**BP3693, LysR family regulatoy protein, Bordetella pertussis**

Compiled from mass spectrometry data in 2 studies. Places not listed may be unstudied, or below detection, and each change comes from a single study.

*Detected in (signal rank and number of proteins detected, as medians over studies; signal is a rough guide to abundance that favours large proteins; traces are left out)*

cultured cells — no. 1400 of 2300 (1 study)

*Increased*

Bordetella pertussis Tohama I cultured in Steiner-Scholte medium | iron-depleted vs iron-replete medium, wild type | quantified only in WT iron-depleted (n=4)

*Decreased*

Bordetella pertussis Tohama I cultured in Steiner-Scholte medium | hfq deletion vs wild type, both in iron-depleted medium | 5.6x (n=4)